## Proteins co-immunoprecipitating with endogenous PP4C in human 59M ovarian cancer cells

The catalytic subunit of protein phosphatase 4, PPP4C, was immunoprecipitated with a specific antibody from 59M ovarian cancer cells carrying a control shRNA and compared with a non-specific IgG control. 59M cells naturally express the cancer/testis antigen CT45, which was found to bind the PP4 complex. PP4 dephosphorylates DNA damage response proteins.

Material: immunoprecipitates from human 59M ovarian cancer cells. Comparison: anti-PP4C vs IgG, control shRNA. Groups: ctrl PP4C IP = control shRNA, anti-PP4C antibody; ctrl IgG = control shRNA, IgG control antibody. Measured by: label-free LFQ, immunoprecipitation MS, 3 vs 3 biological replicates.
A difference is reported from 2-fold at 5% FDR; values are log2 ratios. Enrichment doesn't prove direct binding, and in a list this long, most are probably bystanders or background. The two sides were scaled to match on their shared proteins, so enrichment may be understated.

Of 507 proteins tested, 155 were enriched.

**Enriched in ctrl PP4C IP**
symbol,accession,log2_fold_change
PRDX4,Q13162,+11.7
LRPPRC,P42704,+10.2
GIT1,Q9Y2X7,+9.2
PAICS,P22234,+7.7
PRDX3,P30048,+6.1
P4HB,P07237,+5.4
CT45A2/CT45A9/CT45A8,Q5DJT8,+4.7
NUMA1,Q14980,+4.2
TUBB,P07437,+4.0
TUBB4B/TUBB4A,P68371,+3.7
TUFM,P49411,+3.5
CDK1,P06493,+3.3
TUBA1C,Q9BQE3,+3.3
TUBA1B,P68363,+3.0
AKAP8L,Q9ULX6,+2.8
CNN3,Q15417,+2.7
RNH1,P13489,+2.7
TRIM28,Q13263,+2.2
PRPF19,Q9UMS4,+2.2
SSB,P05455,+2.2
CCT3,P49368,+2.2
HSPD1,P10809,+2.2
FKBP4,Q02790,+2.0
SERPINH1,P50454,+2.0
FHL2,Q14192,+1.8
LASP1,Q14847,+1.7
HSP90AA1,P07900,+1.6
WDR1,O75083,+1.6
U2AF1/U2AF1L4,Q01081,+1.6
STIP1,P31948,+1.6
PPIB,P23284,+1.5
SRRM2,Q9UQ35,+1.4
U2SURP,O15042,+1.4
FHL1,Q13642,+1.3
EFTUD2,Q15029,+1.3
PPP1CB,P62140,+1.3
CLTC,Q00610,+1.3
PTGES3,Q15185,+1.3
LUC7L2/FMC1,Q9Y383,+1.3
CBX3,Q13185,+1.3
UCHL1,P09936,+1.3
AKR1B1,P15121,+1.2
HSPA9,P38646,+1.2
SSRP1,Q08945,+1.2
EMG1,Q92979,+1.2
CHERP,Q8IWX8,+1.2
HSPA5,P11021,+1.2
SLTM,Q9NWH9,+1.1
PRPF8,Q6P2Q9,+1.1
SNRNP200,O75643,+1.1
DHX36,Q9H2U1,+1.1
EIF5A/EIF5A2/EIF5AL1,P63241,+1.1
FLNA,P21333,+1.1
TXNRD1,Q16881,+1.1
YWHAZ,P63104,+1.0
HSP90AB1,P08238,+1.0
RBM25,P49756,+1.0

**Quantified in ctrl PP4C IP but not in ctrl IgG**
gene_name,accession,replicates_detected
WARS1,P23381,3/3
PPP4C,P60510,3/3
MRPS9,P82933,3/3
ESD,P10768,3/3
OGDH,Q02218,3/3
SMARCC1,Q92922,3/3
GIT2,Q14161,3/3
SHOC2,Q9UQ13,3/3
PDIA6,Q15084,3/3
EDEM3,Q9BZQ6,3/3
SACS,Q9NZJ4,3/3
CCT4,P50991,3/3
PXN,P49023,3/3
PCM1,Q15154,3/3
DAP3,P51398,3/3
PPL,O60437,3/3
SMARCC2,Q8TAQ2,3/3
CARS2,Q9HA77,3/3
PTCD3,Q96EY7,3/3
MRPS35,P82673,3/3
PLXNB2,O15031,3/3
ARHGEF6,Q15052,3/3
PPP4R3A,Q6IN85,3/3
PAK2,Q13177,3/3
MRPS5,P82675,3/3
TUBB6,Q9BUF5,3/3
PPP4R3B,Q5MIZ7,3/3
MCM3,P25205,3/3
SLIRP,Q9GZT3,3/3
MRPS7,Q9Y2R9,3/3
TPR,P12270,3/3
HAX1,O00165,3/3
MCM5,P33992,3/3
SUN2,Q9UH99,3/3
CCDC6,Q16204,3/3
TXNDC5,Q8NBS9,3/3
C4A/C4B,P0C0L4,3/3
SUMO1,P63165,3/3
LPXN,O60711,3/3
MRPS31,Q92665,3/3
RBM6,P78332,3/3
ERAL1,O75616,3/3
ATAD3B,Q5T9A4,3/3
SMARCA4,P51532,3/3
SMARCE1,Q969G3,3/3
PAIP1,Q9H074,3/3
MRPS2,Q9Y399,3/3
CORO1C,Q9ULV4,3/3
TGM2,P21980,3/3
DERA,Q9Y315,3/3
TFB1M,Q8WVM0,3/3
DHX38,Q92620,3/3
CLPB,Q9H078,3/3
CCT5,P48643,3/3
RBM5,P52756,3/3
PCK2,Q16822,3/3
CCT2,P78371,3/3
SRRM1,Q8IYB3,3/3
ELMO2,Q96JJ3,3/3
PEX1,O43933,3/3
TRIM25,Q14258,3/3
PEX6,Q13608,3/3
MRPS28,Q9Y2Q9,3/3
MTPAP,Q9NVV4,3/3
CAPZB,P47756,3/3
TUBA4A,P68366,3/3
NUDC,Q9Y266,3/3
QARS1,P47897,3/3
SF3B1,O75533,3/3
NLRX1,Q86UT6,3/3
VDAC3,Q9Y277,3/3
LUZP1,Q86V48,3/3
ACAT1,P24752,3/3
DPF2,Q92785,3/3
KPNA2,P52292,3/3
PSMA7/PSMA8,O14818,3/3
COPA,P53621,3/3
ANXA6,P08133,3/3
PPP4R2,Q9NY27,3/3
HSD17B10,Q99714,3/3
UACA,Q9BZF9,3/3
TRIP11,Q15643,3/3
MRPS24,Q96EL2,3/3
CCT8,P50990,3/3
SNRPC,P09234,3/3
MRPS18B,Q9Y676,3/3
DHX30,Q7L2E3,3/3
TCP1,P17987,3/3
CDC5L,Q99459,3/3
POLRMT,O00411,3/3
FASN,P49327,3/3
TFAM,Q00059,3/3
ZYX,Q15942,3/3
SMARCB1,Q12824,3/3
PDLIM7,Q9NR12,3/3
SUPT5H,O00267,3/3
PPIG,Q13427,3/3
LIMS1/LIMS2,P48059,3/3

PPP4C itself is detected only in the specific immunoprecipitates, and endogenous CT45 co-precipitates with it. Many other enriched proteins are abundant chaperones (CCT subunits, HSP90, HSPD1), tubulins and peroxiredoxins, which commonly bind antibody pull-downs non-specifically, so the very large enrichments of PRDX4 or LRPPRC need independent confirmation.